Title: CSF1R (Receptor protein-tyrosine kinase), Macaca mulatta

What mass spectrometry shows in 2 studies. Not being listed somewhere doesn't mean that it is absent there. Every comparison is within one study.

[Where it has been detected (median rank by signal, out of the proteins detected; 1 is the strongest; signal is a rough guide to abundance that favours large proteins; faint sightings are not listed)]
• cerebrospinal fluid [no. 170 of 750 (1 study)]

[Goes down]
• albumin-depleted amniotic fluid from pregnant rhesus macaques; gestation day 110 vs day 85: 1.4x (n=7)
• albumin-depleted amniotic fluid from pregnant rhesus macaques; gestation day 135 vs day 85: 1.6x (n=7)